== Homo sapiens ZNF66 (Zinc finger protein 66) ==

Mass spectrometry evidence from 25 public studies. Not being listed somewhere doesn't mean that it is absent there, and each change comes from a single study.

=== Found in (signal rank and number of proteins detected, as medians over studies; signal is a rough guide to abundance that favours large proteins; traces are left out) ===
hESC-derived organoids	rank 930 of 7200 (1 study)
OV231 cells	rank 2100 of 7200 (1 study)
PEO1 cells	rank 2200 of 6300 (1 study)
OVCAR-3 cells	rank 2600 of 7300 (1 study)
OV81.2 cells	rank 3200 of 7200 (1 study)
T-REx-293 cells	rank 3700 of 8900 (1 study)
PSN1 cells	rank 4100 of 8900 (1 study)
Huh7 cells	rank 4200 of 8600 (2 studies, 1900 to 6500)
prostate cancer cells	rank 4400 of 8400 (2 studies, 3400 to 5300)
pancreatic cancer cells	rank 4000 of 6300 (1 study)
differentiated neural progenitor cells	rank 4000 of 5900 (1 study)
Huh7 cells (Homo sapiens with SARS coronavirus)	rank 4400 of 6500 (1 study)
HCT116 cells	rank 5300 of 8400 (2 studies, 3700 to 7000)
BLM cells	rank 5200 of 7700 (1 study)
HEK293 cells	rank 6300 of 11000 (1 study)
SK-MEL-2 cells	rank 5400 of 8000 (1 study)
NCI-H2030 cells	rank 5500 of 7900 (1 study)
LS180 cells	rank 6600 of 11000 (1 study)
embryoid bodies	rank 6600 of 9500 (1 study)
MDA-MB-468 cells	rank 7100 of 11000 (1 study)
Merkel cell carcinoma xenograft tumor (Homo sapiens with Mus musculus)	rank 7400 of 11000 (1 study)

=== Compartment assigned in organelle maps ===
nucleus	NCI-H1975 cells

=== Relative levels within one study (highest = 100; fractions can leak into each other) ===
BT-20 cells 100, MCF7 cells 64, MDA-MB-157 cells 59, HCC38 cells 42, down to SUM149PT cells 20

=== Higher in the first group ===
iPSC 201B7 vs parental dermal fibroblasts [human induced pluripotent stem cells 201B7 vs human dermal fibroblasts HDF1388 in culture]: quantified only in iPSC (n=3)

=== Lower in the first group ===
SARS-CoV-2 infection (24 h) vs mock [human Calu-3 cells]: 1.4-fold (n=3)
embryoid body differentiation vs undifferentiated stem cells [embryoid bodies differentiated from human H9 embryonic stem cells vs human H9 embryonic stem cells]: 1.4-fold (n=3)
embryoid body differentiation vs undifferentiated stem cells [embryoid bodies differentiated from human HS980 embryonic stem cells vs human HS980 embryonic stem cells]: 1.8-fold (n=3)
induced hepatocytes vs iPSCs, both control [induced hepatocytes differentiated from human iPSCs in culture vs human induced pluripotent stem cells]: quantified only in iPSC control (n=5)
day 17 of differentiation vs day 0 [human induced pluripotent stem cells differentiated into keratinocytes in culture]: 2.1-fold (n=5)
compound T (48 h) vs DMSO [human LNCaP cells]: 2.1-fold (n=3)
CD44 siRNA knockdown vs control [human MDA-MB-468 breast cancer cells]: 1.4-fold (n=3)

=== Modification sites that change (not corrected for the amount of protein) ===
S410 phosphorylation (Q6ZN08): copanlisib plus subasumstat (24 h) vs vehicle control (24 h) [human pancreatic ductal adenocarcinoma cells]: 2.3-fold lower (n=3)
S410 phosphorylation (Q6ZN08): 4 days vs 0 min of differentiation [human pluripotent stem cells differentiating into cerebral organoids]: 1.9-fold lower (n=4)
S410 phosphorylation (Q6ZN08): 8 days vs 0 min of differentiation [human pluripotent stem cells differentiating into cerebral organoids]: 2.9-fold lower (n=4)